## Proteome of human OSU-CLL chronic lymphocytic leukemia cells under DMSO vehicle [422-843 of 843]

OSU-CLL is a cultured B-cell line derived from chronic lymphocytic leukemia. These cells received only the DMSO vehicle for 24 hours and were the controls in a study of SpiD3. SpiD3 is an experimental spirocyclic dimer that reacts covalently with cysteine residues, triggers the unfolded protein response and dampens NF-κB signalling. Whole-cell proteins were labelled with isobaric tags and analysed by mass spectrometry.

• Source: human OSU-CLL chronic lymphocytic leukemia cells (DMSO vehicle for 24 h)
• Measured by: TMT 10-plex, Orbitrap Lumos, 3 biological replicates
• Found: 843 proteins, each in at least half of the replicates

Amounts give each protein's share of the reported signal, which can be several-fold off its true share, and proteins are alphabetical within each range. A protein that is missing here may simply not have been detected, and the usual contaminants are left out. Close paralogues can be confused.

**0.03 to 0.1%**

• ACAA2
• ACADVL
• ACTR2
• ADK
• ADSL
• AHSA1
• AIFM1
• AIMP1
• ALDH18A1
• ALYREF
• ANP32A
• AP2A1
• APRT
• ARHGDIA
• ATP5F1C
• ATP5F1D
• ATP5MG
• ATP5PB
• ATP5PF
• ATP6V1A
• ATXN10
• B2M
• BANF1
• BCAP31
• BCAT1
• BLVRA
• CAPRIN1
• CCDC47
• CD2AP
• CNPY3
• COTL1
• COX5A
• COX5B
• COX7A2
• CPOX
• CPPED1
• CSE1L
• CSRP1
• CTNNBL1
• CYB5B
• CYC1
• CYFIP2
• DARS1
• DDX17
• DDX23
• DDX6
• DLST
• DNAJA2
• DNM2
• DOCK2
• DPYSL2
• ECH1
• ECI1
• EFTUD2
• EIF2A
• EIF2B1
• EIF3C
• EIF3E
• EIF3G
• EIF3H
• EIF3K
• EIF3M
• EIF5
• ELOB
• ENTPD1
• ESD
• ETF1
• FEN1
• FERMT3
• FH
• FKBP2
• FNBP1
• GGH
• GLRX3
• GMFG
• GMPS
• GNAI2
• H2AC18
• HADH
• HCFC1
• HNRNPA3
• HNRNPR
• HPRT1
• HSD17B4
• HSPA1B
• IL4I1
• IPO4
• ISG15
• ITPA
• KHDRBS1
• KPNA1
• KPNA2
• LYPLA1
• M6PR
• MAP4
• MAP4K1
• MAT2A
• MCM4
• MDH1
• MICOS13
• MOGS
• MRI1
• MRPL4
• MT-CO2
• MYL12B
• MYL6
• NAP1L4
• NCAPD2
• NDUFA5
• NMT1
• NNT
• NOSIP
• NT5DC1
• OAS1
• OLA1
• ORC3
• PDIA6
• PFAS
• PHGDH
• PLCG2
• PLEK
• PPA2
• PPID
• PPP1CA
• PRDX6
• PSAP
• PSMA4
• PSMA6
• PSMB2
• PSMC4
• PSMD1
• PSMD6
• PTPRC
• PUF60
• PYCARD
• QARS1
• RAB1A
• RAC3
• RAD23B
• RBBP4
• RBBP7
• RBM25
• RCC2
• RECQL
• REEP5
• RNH1
• RPL13
• RPL18
• RPL18A
• RPL23
• RPL3
• RPN2
• RPS11
• RRM1
• RRP12
• RTN4
• SCP2
• SEC24A
• SEC61A1
• SF1
• SFXN1
• SNRPA1
• SNRPD2
• SOD2
• SPTAN1
• SRPRA
• SRSF1
• SRSF11
• SRSF4
• STMN1
• STOML2
• STRAP
• SUGT1
• TAPBP
• THOP1
• TM9SF2
• TMED10
• TMED2
• TMX1
• TOMM22
• TOMM7
• TPR
• TSN
• TUBA1C
• TUBB6
• TXNL1
• UBE2D3
• UBE2L5
• UBE2L6
• UQCRC2
• VASP
• VPS4B
• YWHAQ

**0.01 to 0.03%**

• AAAS
• AASDHPPT
• ABHD12
• ACSL3
• ACTL6A
• ACTN4
• ADGRE5
• AFG3L2
• AIMP2
• AKR1A1
• AKR1B1
• ALDH16A1
• ALDOC
• ANXA4
• APEH
• API5
• APMAP
• ARHGAP17
• ARID3A
• ARL6IP1
• ARPC2
• ATAD3A
• ATP5MF
• BTK
• BUD31
• CAPNS1
• CARS2
• CD22
• CD44
• CDK1
• CDK13
• CDV3
• COPA
• COPB2
• COPG2
• CORO7
• COX6B1
• COX6C
• CPSF7
• CSTF3
• CUTA
• DAZAP1
• DCTN2
• DDX42
• DIAPH1
• DKC1
• DLAT
• DLD
• DNAJC7
• DPP3
• DRG1
• DYNLL2
• EHD1
• EIF2AK2
• ENO2
• ERH
• FAM162A
• FAM98B
• FLII
• FLNB
• FSCN1
• G3BP2
• GATD3B
• GLRX
• GLS
• GNA13
• GNAS
• GNB1
• GOT1
• GPHN
• GRPEL1
• GTF2I
• H2AX
• H2BC11
• H3C15
• HEATR1
• HMOX1
• HNRNPA0
• HNRNPDL
• HNRNPF
• HNRNPH1
• HNRNPUL1
• HNRNPUL2
• HSPA4L
• HTT
• IFIT3
• ILVBL
• IPO7
• IRF4
• KCNN4
• KPNA3
• KPNA6
• KTN1
• LARS1
• LBR
• LGALS1
• LIG1
• LMAN2
• LUC7L2
• MAPRE1
• MAT2B
• MCCC2
• MCM2
• MCM5
• ME2
• MMS19
• MRPL11
• MRPL28
• MTPN
• MTX2
• NAA15
• NCAPG
• NDUFA4
• NDUFB9
• NDUFS3
• NDUFS8
• NDUFV2
• NIBAN1
• NOLC1
• NUCB1
• NUP155
• NUP188
• NUP210
• NUP85
• OSGEP
• PABPC4
• PCK2
• PDCD5
• PDHB
• PDXDC1
• PEPD
• PFDN5
• PFKL
• PGLS
• PGM1
• PGP
• PM20D2
• POLD1
• POLRMT
• PRPF40A
• PRPF8
• PSMA3
• PSMB4
• PSMB5
• PSMC1
• PSMD14
• PSMD3
• RAB10
• RANBP1
• RANGAP1
• RASAL3
• RAVER1
• RBM39
• RBMXL2
• RFTN1
• RPL14
• RPL27A
• RPS28
• SDR39U1
• SEC24C
• SEC31A
• SEC63
• SEPTIN11
• SEPTIN9
• SF3A3
• SF3B3
• SLC25A1
• SLC25A4
• SMC2
• SMCHD1
• SNU13
• SPTBN1
• SRSF5
• SSBP1
• SSR1
• STAG2
• TEX10
• TMED9
• TNPO1
• TNPO3
• TOP1
• TOR3A
• TPD52
• TUBA4A
• UBA6
• UBR4
• UGGT1
• UQCRFS1P1
• USO1
• USP14
• USP15
• USP7
• YWHAH

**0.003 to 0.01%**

• ARF1
• CAB39
• CAPN1
• CARM1
• CKAP5
• COPS2
• DCTPP1
• EIF2B3
• EIF3F
• EIF4G2
• GSPT1
• GSR
• GSTM1
• HMGA1
• ILKAP
• LAMP2
• MRPS30
• MTHFD2
• NAPA
• NCAPH
• NDUFA9
• NDUFS7
• NPEPPS
• NUDT21
• OXCT1
• PDS5B
• POR
• PSMD7
• PTPA
• RAB35
• RAP1GDS1
• RPS23
• SF3A1
• SLC25A12
• TIAL1
• UTP20